# guaA2 Putative GMP synthase [glutamine-hydrolyzing] 2, Bacteroides thetaiotaomicron

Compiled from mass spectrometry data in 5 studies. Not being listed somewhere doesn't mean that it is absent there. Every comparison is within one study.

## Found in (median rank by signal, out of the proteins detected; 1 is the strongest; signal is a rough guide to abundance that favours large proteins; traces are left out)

- cultured cells (Bacteroides thetaiotaomicron with Agathobacter rectalis) — rank 170 of 2000 (1 study)
- cultured cells — rank 200 of 1900 (4 studies, 150 to 340)

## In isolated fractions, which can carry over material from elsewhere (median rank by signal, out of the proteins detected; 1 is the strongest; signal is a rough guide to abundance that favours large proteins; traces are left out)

- cultured cells, membranes — rank 500 of 3200 (1 study)

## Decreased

- whole cells of Bacteroides thetaiotaomicron VPI-5482; BT1221 (G6PDH) deletion vs wild type: 2.1-fold (n=6)
- whole cells of Bacteroides thetaiotaomicron VPI-5482; rokA (glucokinase) deletion vs wild type: 2-fold (n=5)
- whole cells of Bacteroides thetaiotaomicron VPI-5482; rokA deletion in ppGpp0 background vs ppGpp0 alone: 2-fold (n=6)